ADHFE1 (Hydroxyacid-oxoacid transhydrogenase, mitochondrial), Bos taurus [A6QP15]

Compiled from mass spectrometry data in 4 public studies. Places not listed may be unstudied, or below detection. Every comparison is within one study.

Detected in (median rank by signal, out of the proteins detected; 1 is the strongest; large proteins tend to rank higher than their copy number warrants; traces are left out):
  liver; no. 130 of 720 (1 study)
  kidney; no. 640 of 5200 (1 study)
  submandibular gland; no. 2200 of 3100 (1 study)

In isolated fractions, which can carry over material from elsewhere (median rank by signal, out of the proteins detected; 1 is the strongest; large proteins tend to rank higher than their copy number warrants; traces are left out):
  heart, mitochondria; no. 420 of 3500 (1 study)